# Protein composition of whole mouse brain from BALB/cByJ wild-type and Zhx2 exon 3 knockout mice (1 to 360 of 9370)

Whole brains from BALB/cByJ mice, some carrying a deletion of the Zhx2 coding exon 3, were homogenized and their proteins quantified by isobaric-tag mass spectrometry. Zhx2 is a transcriptional repressor, and its reduced expression in the closely related BALB/cJ substrain is linked to higher brain levels of oxymorphone, a metabolite of oxycodone. This list pools wild-type and knockout brains to describe what whole brain tissue contains.

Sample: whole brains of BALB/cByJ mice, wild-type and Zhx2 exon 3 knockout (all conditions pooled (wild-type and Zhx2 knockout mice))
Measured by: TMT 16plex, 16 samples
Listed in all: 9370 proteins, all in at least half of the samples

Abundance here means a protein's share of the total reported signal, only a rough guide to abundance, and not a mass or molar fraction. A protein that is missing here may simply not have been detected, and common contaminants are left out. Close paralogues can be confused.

gene	protein id	protein name	share (%)
Tuba1c	P68373	Tubulin alpha-1C chain	1.2
Tubb4b	P68372	Tubulin beta-4B chain	1.1
Atp1a3	Q6PIC6	Sodium/potassium-transporting ATPase subunit alpha-3	0.78
Cltc	Q68FD5	Clathrin heavy chain 1	0.72
Slc25a4	P48962	ADP/ATP translocase 1	0.71
Sptan1	P16546	Spectrin alpha chain, non-erythrocytic 1	0.69
Actb	P60710	Actin, cytoplasmic 1	0.69
Mbp	P04370	Myelin basic protein	0.68
Sptbn1	Q62261	Spectrin beta chain, non-erythrocytic 1	0.57
Stxbp1	O08599	Syntaxin-binding protein 1	0.52
Gapdh	P16858	Glyceraldehyde-3-phosphate dehydrogenase	0.51
Hk1	P17710	Hexokinase-1	0.5
Dync1h1	Q9JHU4	Cytoplasmic dynein 1 heavy chain 1	0.46
Aco2	Q99KI0	Aconitate hydratase, mitochondrial	0.44
Atp5f1b	P56480	ATP synthase F(1) complex catalytic subunit beta, mitochondrial	0.44
Syn1	O88935	Synapsin-1	0.44
Hspa8	P63017	Heat shock cognate 71 kDa protein	0.43
Ppia	P17742	Peptidyl-prolyl cis-trans isomerase A	0.42
Gfap	P03995	Glial fibrillary acidic protein	0.41
Camk2a	P11798	Calcium/calmodulin-dependent protein kinase type II subunit alpha	0.38
Atp5f1a	Q03265	ATP synthase F(1) complex subunit alpha, mitochondrial	0.38
Nefm	P08553	Neurofilament medium polypeptide	0.35
Ckb	Q04447	Creatine kinase B-type	0.34
Mdh2	P08249	Malate dehydrogenase, mitochondrial	0.33
Ina	P46660	Alpha-internexin	0.29
Dnm1	P39053	Dynamin-1	0.29
Cnp	P16330	2',3'-cyclic-nucleotide 3'-phosphodiesterase	0.29
Gpi	P06745	Glucose-6-phosphate isomerase	0.27
Tpi1	P17751	Triosephosphate isomerase	0.26
Hsp90ab1	P11499	Heat shock protein HSP 90-beta	0.26
Nefl	P08551	Neurofilament light polypeptide	0.26
Aldoc	P05063	Fructose-bisphosphate aldolase C	0.25
Ndufs1	Q91VD9	NADH-ubiquinone oxidoreductase 75 kDa subunit, mitochondrial	0.25
Dpysl2	O08553	Dihydropyrimidinase-related protein 2	0.25
Slc25a3	Q8VEM8	Solute carrier family 25 member 3	0.24
Plec	Q9QXS1	Plectin	0.23
Ywhaz	P63101	14-3-3 protein zeta/delta	0.22
Got1	P05201	Aspartate aminotransferase, cytoplasmic	0.22
Eno1	P17182	Alpha-enolase	0.21
Vsnl1	P62761	Visinin-like protein 1	0.21
Pkm	P52480	Pyruvate kinase PKM	0.2
Gnao1	P18872	Guanine nucleotide-binding protein G(o) subunit alpha	0.2
Atp1b1	P14094	Sodium/potassium-transporting ATPase subunit beta-1	0.2
Glud1	P26443	Glutamate dehydrogenase 1, mitochondrial	0.19
Atp1a2	Q6PIE5	Sodium/potassium-transporting ATPase subunit alpha-2	0.19
Nsf	P46460	Vesicle-fusing ATPase	0.19
Mtco2	P00405	Cytochrome c oxidase subunit 2	0.19
Map1a	Q9QYR6	Microtubule-associated protein 1A	0.18
Atp1a1	Q8VDN2	Sodium/potassium-transporting ATPase subunit alpha-1	0.18
Plp1	P60202	Myelin proteolipid protein	0.18
Gap43	P06837	Neuromodulin	0.18
Macf1	Q9QXZ0	Microtubule-actin cross-linking factor 1, isoforms 1/2/3/4	0.17
Atp5f1e	P56382	ATP synthase F(1) complex subunit epsilon, mitochondrial	0.17
Got2	P05202	Aspartate aminotransferase, mitochondrial	0.17
Pgk1	P09411	Phosphoglycerate kinase 1	0.17
Tubb2a	Q7TMM9	Tubulin beta-2A chain	0.17
Atp5f1c	Q91VR2	ATP synthase F(1) complex subunit gamma, mitochondrial	0.17
Map2	P20357	Microtubule-associated protein 2	0.17
Uba1	Q02053	Ubiquitin-like modifier-activating enzyme 1	0.17
Map1lc3a	Q91VR7	Microtubule-associated protein 1 light chain 3 alpha	0.16
Ncam1	P13595	Neural cell adhesion molecule 1	0.16
Basp1	Q91XV3	Brain acid soluble protein 1	0.16
Syn2	Q64332	Synapsin-2	0.16
Atp6v1c1	Q9Z1G3	V-type proton ATPase subunit C 1	0.16
Prdx2	Q61171	Peroxiredoxin-2	0.16
Ap2a1	P17426	AP-2 complex subunit alpha-1	0.16
Ddx5	Q61656	Probable ATP-dependent RNA helicase DDX5	0.16
Myh10	Q61879	Myosin-10	0.16
Vcp	Q01853	Transitional endoplasmic reticulum ATPase	0.16
Vdac1	Q60932	Non-selective voltage-gated ion channel VDAC1	0.16
Atp6v1a	P50516	V-type proton ATPase catalytic subunit A	0.15
Slc1a3	P56564	Excitatory amino acid transporter 1	0.15
Sfn	O70456	14-3-3 protein sigma	0.15
Aldoa	P05064	Fructose-bisphosphate aldolase A	0.15
Ywhaq	P68254	14-3-3 protein theta	0.15
Synm	Q70IV5	Synemin	0.15
Actn4	P57780	Alpha-actinin-4	0.15
Slc1a2	P43006	Excitatory amino acid transporter 2	0.14
Ank2	Q8C8R3	Ankyrin-2	0.14
Ndufs8	Q8K3J1	NADH dehydrogenase [ubiquinone] iron-sulfur protein 8, mitochondrial	0.14
Syne1	Q6ZWR6	Nesprin-1	0.14
Pygb	Q8CI94	Glycogen phosphorylase, brain form	0.14
Myo5a	Q99104	Unconventional myosin-Va	0.14
H2bc18	Q64525	Histone H2B type 2-B	0.14
Rps27a/Ubb/Ubc	P62983	Ubiquitin-ribosomal protein eS31 fusion protein	0.14
Ywhae	P62259	14-3-3 protein epsilon	0.14
Plcb1	Q9Z1B3	1-phosphatidylinositol 4,5-bisphosphate phosphodiesterase beta-1	0.14
Pacsin1	Q61644	Protein kinase C and casein kinase substrate in neurons protein 1	0.14
Tkt	P40142	Transketolase	0.13
Napb	P28663	Beta-soluble NSF attachment protein	0.13
Eef1a1	P10126	Elongation factor 1-alpha 1	0.13
Ap2b1	Q9DBG3	AP-2 complex subunit beta	0.13
Tubb5	P99024	Tubulin beta-5 chain	0.13
Hsp90aa1	P07901	Heat shock protein HSP 90-alpha	0.13
Hsp90b1	P08113	Endoplasmin	0.12
Tnr	Q8BYI9	Tenascin-R	0.12
Map1b	P14873	Microtubule-associated protein 1B	0.12
Tubb3	Q9ERD7	Tubulin beta-3 chain	0.12
Pdhb	Q9D051	Pyruvate dehydrogenase E1 component subunit beta, mitochondrial	0.12
Cct5	P80316	T-complex protein 1 subunit epsilon	0.12
Abat	P61922	4-aminobutyrate aminotransferase, mitochondrial	0.12
Gstm1	P10649	Glutathione S-transferase Mu 1	0.12
Fh	P97807	Fumarate hydratase, mitochondrial	0.12
Cntn1	P12960	Contactin-1	0.12
Atp5mf	P56135	ATP synthase F(0) complex subunit f, mitochondrial	0.12
Hspa9	P38647	Stress-70 protein, mitochondrial	0.12
Cyfip2	Q5SQX6	Cytoplasmic FMR1-interacting protein 2	0.11
Tomm70	Q9CZW5	Mitochondrial import receptor subunit TOM70	0.11
Stip1	Q60864	Stress-induced-phosphoprotein 1	0.11
Atp2b2	Q9R0K7	Plasma membrane calcium-transporting ATPase 2	0.11
Vim	P20152	Vimentin	0.11
Itpr1	P11881	Inositol 1,4,5-trisphosphate-gated calcium channel ITPR1	0.11
Hspd1	P63038	60 kDa heat shock protein, mitochondrial	0.11
Dmxl2	Q8BPN8	DmX-like protein 2	0.11
Pdia3	P27773	Protein disulfide-isomerase A3	0.11
Mdh1	P14152	Malate dehydrogenase, cytoplasmic	0.11
Gpd1	P13707	Glycerol-3-phosphate dehydrogenase [NAD(+)], cytoplasmic	0.11
Ap2m1	P84091	AP-2 complex subunit mu	0.11
Acly	Q91V92	ATP-citrate synthase	0.11
Gpd2	Q64521	Glycerol-3-phosphate dehydrogenase, mitochondrial	0.11
H4c1	P62806	Histone H4	0.11
Prdx5	P99029	Peroxiredoxin-5, mitochondrial	0.11
Fasn	P19096	Fatty acid synthase	0.11
Sucla2	Q9Z2I9	Succinate--CoA ligase [ADP-forming] subunit beta, mitochondrial	0.1
Vdac2	Q60930	Non-selective voltage-gated ion channel VDAC2	0.1
Dst	Q91ZU6	Dystonin	0.1
Eef2	P58252	Elongation factor 2	0.1
Nefh	P19246	Neurofilament heavy polypeptide	0.1
Cand1	Q6ZQ38	Cullin-associated NEDD8-dissociated protein 1	0.1
Pdha1	P35486	Pyruvate dehydrogenase E1 component subunit alpha, somatic form, mitochondrial	0.099
Hspa12a	Q8K0U4	Heat shock 70 kDa protein 12A	0.099
Sirt2	Q8VDQ8	NAD-dependent protein deacetylase sirtuin-2	0.097
Glod4	Q9CPV4	Glyoxalase domain-containing protein 4	0.097
Hspa4l	P48722	Heat shock 70 kDa protein 4L	0.097
Cct6a	P80317	T-complex protein 1 subunit zeta	0.097
Gria2	P23819	Glutamate receptor 2	0.096
Add1	Q9QYC0	Alpha-adducin	0.095
Tuba4a	P68368	Tubulin alpha-4A chain	0.095
Gdi1	P50396	Rab GDP dissociation inhibitor alpha	0.095
Acot7	Q91V12	Cytosolic acyl coenzyme A thioester hydrolase	0.095
Ogdh	Q60597	2-oxoglutarate dehydrogenase complex component E1	0.095
Slc25a5	P51881	ADP/ATP translocase 2	0.095
Eno2	P17183	Gamma-enolase	0.094
Gdi2	Q61598	Rab GDP dissociation inhibitor beta	0.093
Ckmt1	P30275	Creatine kinase U-type, mitochondrial	0.093
Gng7	Q61016	Guanine nucleotide-binding protein G(I)/G(S)/G(O) subunit gamma-7	0.091
Pclo	Q9QYX7	Protein piccolo	0.09
Snca	O55042	Alpha-synuclein	0.09
Cct3	P80318	T-complex protein 1 subunit gamma	0.09
Vps35	Q9EQH3	Vacuolar protein sorting-associated protein 35	0.089
Atp6v0a1	Q9Z1G4	V-type proton ATPase 116 kDa subunit a 1	0.089
Sdha	Q8K2B3	Succinate dehydrogenase [ubiquinone] flavoprotein subunit, mitochondrial	0.089
Calb2	Q08331	Calretinin	0.087
Eif4h	Q9WUK2	Eukaryotic translation initiation factor 4H	0.087
Cs	Q9CZU6	Citrate synthase, mitochondrial	0.087
Phb1	P67778	Prohibitin 1	0.086
Immt	Q8CAQ8	MICOS complex subunit Mic60	0.086
Cadps	Q80TJ1	Calcium-dependent secretion activator 1	0.086
Ahcyl1	Q80SW1	S-adenosylhomocysteine hydrolase-like protein 1	0.086
Dlat	Q8BMF4	Dihydrolipoyllysine-residue acetyltransferase component of pyruvate dehydrogenase complex, mitochondrial	0.085
Mag	P20917	Myelin-associated glycoprotein	0.085
Uqcrc2	Q9DB77	Cytochrome b-c1 complex subunit 2, mitochondrial	0.085
Phb2	O35129	Prohibitin-2	0.084
Ank3	G5E8K5	Ankyrin-3	0.084
Sod1	P08228	Superoxide dismutase [Cu-Zn]	0.084
Kif5c	P28738	Kinesin heavy chain isoform 5C	0.084
Dnm1l	Q8K1M6	Dynamin-1-like protein	0.083
Bsn	O88737	Protein bassoon	0.083
Pygm	Q9WUB3	Glycogen phosphorylase, muscle form	0.083
Nckap1	P28660	Nck-associated protein 1	0.083
Hpcal4	Q8BGZ1	Hippocalcin-like protein 4	0.083
Calb1	P12658	Calbindin	0.082
Snap91	Q61548	Clathrin coat assembly protein AP180	0.082
Epb41l3	Q9WV92	Band 4.1-like protein 3	0.082
Anxa6	P14824	Annexin A6	0.082
Gls	D3Z7P3	Glutaminase kidney isoform, mitochondrial	0.081
Prdx6	O08709	Peroxiredoxin-6	0.081
Atp2a2	O55143	Sarcoplasmic/endoplasmic reticulum calcium ATPase 2	0.081
Hspa5	P20029	Endoplasmic reticulum chaperone BiP	0.08
Atp6v0d1	P51863	V-type proton ATPase subunit d 1	0.08
Dpysl3	Q62188	Dihydropyrimidinase-related protein 3	0.079
Septin3	Q9Z1S5	Neuronal-specific septin-3	0.079
Septin11	Q8C1B7	Septin-11	0.079
Gnb1	P62874	Guanine nucleotide-binding protein G(I)/G(S)/G(T) subunit beta-1	0.079
Snap25	P60879	Synaptosomal-associated protein 25	0.079
Ddt	O35215	D-dopachrome decarboxylase	0.078
P4hb	P09103	Protein disulfide-isomerase	0.077
Hnrnpm	Q9D0E1	Heterogeneous nuclear ribonucleoprotein M	0.077
Aldh2	P47738	Aldehyde dehydrogenase, mitochondrial	0.077
Tufm	Q8BFR5	Elongation factor Tu, mitochondrial	0.077
Ckap5	A2AGT5	Cytoskeleton-associated protein 5	0.076
Atp6v1d	P57746	V-type proton ATPase subunit D	0.076
Nme2	Q01768	Nucleoside diphosphate kinase B	0.075
Epb41l1	Q9Z2H5	Band 4.1-like protein 1	0.074
Glul	P15105	Glutamine synthetase	0.074
Tln2	Q71LX4	Talin-2	0.074
Ncdn	Q9Z0E0	Neurochondrin	0.074
Ctnna2	Q61301	Catenin alpha-2	0.074
Hsph1	Q61699	Heat shock protein 105 kDa	0.073
Myh9	Q8VDD5	Myosin-9	0.073
Ryr2	E9Q401	Ryanodine receptor 2	0.072
Ppp3ca	P63328	Protein phosphatase 3 catalytic subunit alpha	0.072
Chchd3	Q9CRB9	MICOS complex subunit Mic19	0.072
H1-4	P43274	Histone H1.4	0.072
Cox5b	P19536	Cytochrome c oxidase subunit 5B, mitochondrial	0.071
Cct4	P80315	T-complex protein 1 subunit delta	0.071
Idh3a	Q9D6R2	Isocitrate dehydrogenase [NAD] subunit alpha, mitochondrial	0.071
Usp5	P56399	Ubiquitin carboxyl-terminal hydrolase 5	0.071
Lrpprc	Q6PB66	Leucine-rich PPR motif-containing protein, mitochondrial	0.071
Rtn4	Q99P72	Reticulon-4	0.07
Acsl6	Q91WC3	Long-chain-fatty-acid--CoA ligase 6	0.069
Ldhb	P16125	L-lactate dehydrogenase B chain	0.069
Atp6v1b2	P62814	V-type proton ATPase subunit B, brain isoform	0.069
Pfkp	Q9WUA3	ATP-dependent 6-phosphofructokinase, platelet type	0.069
Uchl1	Q9R0P9	Ubiquitin carboxyl-terminal hydrolase isozyme L1	0.069
Hnrnpk	P61979	Heterogeneous nuclear ribonucleoprotein K	0.068
Oxct1	Q9D0K2	Succinyl-CoA:3-ketoacid coenzyme A transferase 1, mitochondrial	0.068
Pfn2	Q9JJV2	Profilin-2	0.067
Rab10	P61027	Ras-related protein Rab-10	0.067
Prkcb	P68404	Protein kinase C beta type	0.066
Hprt1	P00493	Hypoxanthine-guanine phosphoribosyltransferase	0.066
Hspa4	Q61316	Heat shock 70 kDa protein 4	0.066
Stx1b	P61264	Syntaxin-1B	0.066
Hnrnpa2b1	O88569	Heterogeneous nuclear ribonucleoproteins A2/B1	0.066
Slc3a2	P10852	Amino acid transporter heavy chain SLC3A2	0.065
Gnb2	P62880	Guanine nucleotide-binding protein G(I)/G(S)/G(T) subunit beta-2	0.065
Dpp6	Q9Z218	A-type potassium channel modulatory protein DPP6	0.065
Hadha	Q8BMS1	Trifunctional enzyme subunit alpha, mitochondrial	0.065
H2ax	P27661	Histone H2AX	0.065
Rap1b	Q99JI6	Ras-related protein Rap-1b	0.065
Rps9	Q6ZWN5	Small ribosomal subunit protein uS4	0.064
Sptb	P15508	Spectrin beta chain, erythrocytic	0.064
Septin4	P28661	Septin-4	0.064
Rock2	P70336	Rho-associated protein kinase 2	0.064
Pc	Q05920	Pyruvate carboxylase, mitochondrial	0.063
Ndufa9	Q9DC69	NADH dehydrogenase [ubiquinone] 1 alpha subcomplex subunit 9, mitochondrial	0.063
Ndufs7	Q9DC70	NADH dehydrogenase [ubiquinone] iron-sulfur protein 7, mitochondrial	0.063
Hnrnpab	Q99020	Heterogeneous nuclear ribonucleoprotein A/B	0.063
Dld	O08749	Dihydrolipoyl dehydrogenase, mitochondrial	0.063
Nbea	Q9EPN1	Neurobeachin	0.062
Slc25a12	Q8BH59	Electrogenic aspartate/glutamate antiporter SLC25A12, mitochondrial	0.062
Eprs1	Q8CGC7	Bifunctional glutamate/proline--tRNA ligase	0.062
Arpc1a	Q9R0Q6	Actin-related protein 2/3 complex subunit 1A	0.062
Cab39	Q06138	Calcium-binding protein 39	0.062
Dctn1	O08788	Dynactin subunit 1	0.062
Ppp3r1	Q63810	Calcineurin subunit B type 1	0.062
Hp1bp3	Q3TEA8	Heterochromatin protein 1-binding protein 3	0.061
Pgm1	Q9D0F9	Phosphoglucomutase-1	0.061
Cct8	P42932	T-complex protein 1 subunit theta	0.061
Myo1d	Q5SYD0	Unconventional myosin-Id	0.061
Calm3/Calm2/Calm1	P0DP28	Calmodulin-3	0.061
Map6	Q7TSJ2	Microtubule-associated protein 6	0.061
Pgam1	Q9DBJ1	Phosphoglycerate mutase 1	0.06
Fabp5	Q05816	Fatty acid-binding protein 5	0.06
Ap1b1	O35643	AP-1 complex subunit beta-1	0.06
Ranbp2	Q9ERU9	E3 SUMO-protein ligase RanBP2	0.059
Bin1	O08539	Myc box-dependent-interacting protein 1	0.059
Map4	P27546	Microtubule-associated protein 4	0.059
Cfl1	P18760	Cofilin-1	0.059
Cap2	Q9CYT6	Adenylyl cyclase-associated protein 2	0.059
Slc4a4	O88343	Electrogenic sodium bicarbonate cotransporter 1	0.059
Aldh1l1	Q8R0Y6	Cytosolic 10-formyltetrahydrofolate dehydrogenase	0.059
Ddx39b	Q9Z1N5	Spliceosome RNA helicase Ddx39b	0.058
Ap3b2	Q9JME5	AP-3 complex subunit beta-2	0.058
Tubb4a	Q9D6F9	Tubulin beta-4A chain	0.058
Hpcal1	P62748	Hippocalcin-like protein 1	0.058
Tmod2	Q9JKK7	Tropomodulin-2	0.058
Eif4g1	Q6NZJ6	Eukaryotic translation initiation factor 4 gamma 1	0.058
Hnrnpu	Q8VEK3	Heterogeneous nuclear ribonucleoprotein U	0.058
Srcin1	Q9QWI6	SRC kinase signaling inhibitor 1	0.057
Eea1	Q8BL66	Early endosome antigen 1	0.057
Gprin1	Q3UNH4	G protein-regulated inducer of neurite outgrowth 1	0.057
Hyou1	Q9JKR6	Hypoxia up-regulated protein 1	0.057
Rph3a	P47708	Rabphilin-3A	0.057
Psd3	Q2PFD7	PH and SEC7 domain-containing protein 3	0.057
Crmp1	P97427	Dihydropyrimidinase-related protein 1	0.057
Syngap1	F6SEU4	Ras/Rap GTPase-activating protein SynGAP	0.057
Letm1	Q9Z2I0	Mitochondrial proton/calcium exchanger protein	0.057
Cct2	P80314	T-complex protein 1 subunit beta	0.056
Eef1a2	P62631	Elongation factor 1-alpha 2	0.056
Sdhb	Q9CQA3	Succinate dehydrogenase [ubiquinone] iron-sulfur subunit, mitochondrial	0.056
Pabpc1	P29341	Polyadenylate-binding protein 1	0.056
Pi4ka	E9Q3L2	Phosphatidylinositol 4-kinase alpha	0.056
Kif2a	P28740	Kinesin-like protein KIF2A	0.056
Baiap2	Q8BKX1	BAR/IMD domain-containing adapter protein 2	0.056
Gstm5	P48774	Glutathione S-transferase Mu 5	0.055
Iars1	Q8BU30	Isoleucine--tRNA ligase, cytoplasmic	0.055
Trio	Q0KL02	Triple functional domain protein	0.055
Rab1a	P62821	Ras-related protein Rab-1A	0.055
Arf5	P84084	ADP-ribosylation factor 5	0.055
Ywhah	P68510	14-3-3 protein eta	0.055
Ubr4	A2AN08	E3 ubiquitin-protein ligase UBR4	0.055
Camk2b	P28652	Calcium/calmodulin-dependent protein kinase type II subunit beta	0.054
C1qbp	O35658	Complement component 1 Q subcomponent-binding protein, mitochondrial	0.054
Scg2	Q03517	Secretogranin-2	0.054
Ap3d1	O54774	AP-3 complex subunit delta-1	0.054
Npepps	Q11011	Puromycin-sensitive aminopeptidase	0.054
Matr3	Q8K310	Matrin-3	0.054
Glo1	Q9CPU0	Lactoylglutathione lyase	0.054
Septin7	O55131	Septin-7	0.053
Dnm3	Q8BZ98	Dynamin-3	0.053
Gda	Q9R111	Guanine deaminase	0.053
Timm44	O35857	Mitochondrial import inner membrane translocase subunit TIM44	0.053
Ap2a2	P17427	AP-2 complex subunit alpha-2	0.053
Mapk1	P63085	Mitogen-activated protein kinase 1	0.053
Myo18a	Q9JMH9	Unconventional myosin-XVIIIa	0.053
Rpl9	P51410	Large ribosomal subunit protein uL6	0.053
Me3	Q8BMF3	NADP-dependent malic enzyme, mitochondrial	0.053
Me1	P06801	NADP-dependent malic enzyme	0.053
Slc12a5	Q91V14	Solute carrier family 12 member 5	0.052
Lrp1	Q91ZX7	Prolow-density lipoprotein receptor-related protein 1	0.052
Synj1	Q8CHC4	Synaptojanin-1	0.052
Naa15	Q80UM3	N-alpha-acetyltransferase 15, NatA auxiliary subunit	0.052
Aars1	Q8BGQ7	Alanine--tRNA ligase, cytoplasmic	0.052
Acta1	P68134	Actin, alpha skeletal muscle	0.052
Canx	P35564	Calnexin	0.051
Etfb	Q9DCW4	Electron transfer flavoprotein subunit beta	0.051
Prxl2a	Q9CYH2	Peroxiredoxin-like 2A	0.051
Idh3g	P70404	Isocitrate dehydrogenase [NAD] subunit gamma 1, mitochondrial	0.051
Mpc2	Q9D023	Mitochondrial pyruvate carrier 2	0.05
Vps13c	Q8BX70	Intermembrane lipid transfer protein VPS13C	0.05
Dnajc6	Q80TZ3	Auxilin	0.05
Gmps	Q3THK7	GMP synthase [glutamine-hydrolyzing]	0.05
Lmna	P48678	Prelamin-A/C	0.05
Syt1	P46096	Synaptotagmin-1	0.05
Ppp1r7	Q3UM45	Protein phosphatase 1 regulatory subunit 7	0.05
Atp2b1	G5E829	Plasma membrane calcium-transporting ATPase 1	0.05
Nudc	O35685	Nuclear migration protein nudC	0.05
Vat1l	Q80TB8	Synaptic vesicle membrane protein VAT-1 homolog-like	0.05
Actn1	Q7TPR4	Alpha-actinin-1	0.049
Vcl	Q64727	Vinculin	0.049
Dlg2	Q91XM9	Disks large homolog 2	0.049
Nfasc	Q810U3	Neurofascin	0.049
Dlst	Q9D2G2	Dihydrolipoyllysine-residue succinyltransferase component of 2-oxoglutarate dehydrogenase complex, mitochondrial	0.049
Rpn1	Q91YQ5	Dolichyl-diphosphooligosaccharide--protein glycosyltransferase subunit 1	0.048
Pafah1b1	P63005	Platelet-activating factor acetylhydrolase IB subunit beta	0.048
Vdac3	Q60931	Non-selective voltage-gated ion channel VDAC3	0.048
L1cam	P11627	Neural cell adhesion molecule L1	0.048
Rplp0	P14869	Large ribosomal subunit protein uL10	0.048
Acsbg1	Q99PU5	Long-chain-fatty-acid--CoA ligase ACSBG1	0.048
Opa1	P58281	Dynamin-like GTPase OPA1, mitochondrial	0.048
Grb2	Q60631	Growth factor receptor-bound protein 2	0.048
Kif1a	P33173	Kinesin-like protein KIF1A	0.048
Aldh5a1	Q8BWF0	Succinate-semialdehyde dehydrogenase, mitochondrial	0.048
Adh5	P28474	Alcohol dehydrogenase class-3	0.048
Pdcd6ip	Q9WU78	Programmed cell death 6-interacting protein	0.048
Ncl	P09405	Nucleolin	0.048
Rtn1	Q8K0T0	Reticulon-1	0.048
Git1	Q68FF6	ARF GTPase-activating protein GIT1	0.048
Rps10	P63325	Small ribosomal subunit protein eS10	0.047
Ppp2r1a	Q76MZ3	Serine/threonine-protein phosphatase 2A 65 kDa regulatory subunit A alpha isoform	0.047
Atp5po	Q9DB20	ATP synthase peripheral stalk subunit OSCP, mitochondrial	0.047
Eif4g3	Q80XI3	Eukaryotic translation initiation factor 4 gamma 3	0.047
Slc6a11	P31650	Sodium- and chloride-dependent GABA transporter 3	0.047
Rps24	P62849	Small ribosomal subunit protein eS24	0.047
Apoe	P08226	Apolipoprotein E	0.047
Ddb1	Q3U1J4	DNA damage-binding protein 1	0.046
Atp1b3	P97370	Sodium/potassium-transporting ATPase subunit beta-3	0.046
Ppme1	Q8BVQ5	Protein phosphatase methylesterase 1	0.046
Pfkm	P47857	ATP-dependent 6-phosphofructokinase, muscle type	0.046

Cytoskeletal proteins (tubulins, spectrins, actin, neurofilaments) lead the list, alongside the neuronal sodium pump subunit Atp1a3 and synaptic proteins such as syntaxin-binding protein 1, synapsin-1 and CaMKII alpha. Myelin basic protein, CNP and GFAP mark oligodendrocytes and astrocytes, and mitochondrial energy enzymes are prominent. Values are each protein's share of the total measured protein signal, not absolute amounts.